**LOC100273658, Tubulin beta chain in Zea mays**

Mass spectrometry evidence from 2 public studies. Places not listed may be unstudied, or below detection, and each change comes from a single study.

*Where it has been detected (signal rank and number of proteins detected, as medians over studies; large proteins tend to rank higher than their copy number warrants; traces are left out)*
• leaf: #330 of 1500 (1 study)
• embryo: #450 of 1700 (1 study)
• callus: #960 of 1400 (1 study)

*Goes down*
• callus induced from immature embryo (one month) vs immature embryo — callus induced in culture from immature zygotic embryos of maize Tuxpeño VS-535 vs immature zygotic embryos of maize Tuxpeño VS-535 — 2.6× (n=3)